**TG 16:1_18:2_16:3**

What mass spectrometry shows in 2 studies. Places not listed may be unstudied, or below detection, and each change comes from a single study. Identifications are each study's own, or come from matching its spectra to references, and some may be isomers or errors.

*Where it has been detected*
• brown adipose tissue (Mus musculus)	1 study
• ear skin (Mus musculus)	1 study
• white adipose tissue (Mus musculus)	1 study
• perigonadal white adipose tissue (Mus musculus)	1 study